## Succinate-semialdehyde dehydrogenase [NADP(+)] (UGA2) in Saccharomyces cerevisiae

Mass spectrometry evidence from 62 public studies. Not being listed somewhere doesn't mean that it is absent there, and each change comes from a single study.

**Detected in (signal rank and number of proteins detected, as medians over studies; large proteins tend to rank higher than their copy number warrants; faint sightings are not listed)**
- colonies — #650 of 2500 (1 study)
- meiotic cells — #840 of 2600 (1 study)
- cultured cells — #1300 of 3300 (56 studies, middle half 760 to 1900)

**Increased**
- tunicamycin (4 h) vs untreated, in rpn4 deletion cells, in wild-type Saccharomyces cerevisiae cells grown in SCD medium: 2.7x (n=4)
- ups1Δ vs wild type, in Saccharomyces cerevisiae cells grown in synthetic complete glucose medium: 2.6x (n=4)
- 42 °C for 60 min vs 25 °C, wild type, in Saccharomyces cerevisiae cells: 2.9x (n=3)
- 37 °C for 60 min vs 25 °C, Hsf1-depleted Msn2/4-deleted cells, in Saccharomyces cerevisiae cells: 3.4x (n=3)
- 2 h glycerol at 37°C vs glucose, wild type, in Saccharomyces cerevisiae BY4741 cells: 2.1x (n=4)
- desiccated and rehydrated soluble fraction vs total lysate, in clarified lysate of Saccharomyces cerevisiae BY4742 cells from log-phase culture: 2x (n=3)
- 2 ug/ml tunicamycin (3 h) vs untreated, in whole-cell homogenate of Saccharomyces cerevisiae (strain SSY122) cells grown in SCD medium: quantified only in tunicamycin (n=3)
- ethanol vs glucose as carbon source, wild type, in Saccharomyces cerevisiae cells: 8.2x (n=4)
- prior heat shock vs no heat shock, 1 h glucose starvation, in haploid Saccharomyces cerevisiae cells grown in SCD medium: 5x (n=4)
- prior heat shock vs no heat shock, 20 h glucose starvation, in haploid Saccharomyces cerevisiae cells grown in SCD medium: 3.9x (n=4)
- prior heat shock vs no heat shock, 1 h glucose starvation with antimycin A, in haploid Saccharomyces cerevisiae cells grown in SCD medium: 3.1x (n=4)

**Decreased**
- 2 h recovery vs YPE growth, wild type, in Saccharomyces cerevisiae cells: 1.7x (n=3)
- atg13 deletion vs wild type, both under nitrogen starvation, in Saccharomyces cerevisiae W303-derived yeast cells: 1.6x (n=3)
- atg13 pho81 double deletion vs wild type, both under nitrogen starvation, in Saccharomyces cerevisiae W303-derived yeast cells: 1.7x (n=3)
- oleate vs glucose as carbon source, in whole cells of Saccharomyces cerevisiae strain BY4741: 2.5x (n=4)

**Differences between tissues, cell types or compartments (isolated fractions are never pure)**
- Elo3-isolated ER membranes vs whole cell lysate, in Saccharomyces cerevisiae cells expressing Elo3 bait grown in SCD complete medium: 2.7x lower (n=3)
- Rtn1-isolated ER membranes vs whole cell lysate, in Saccharomyces cerevisiae cells expressing Rtn1 bait grown in SCD complete medium: 2.8x lower (n=3)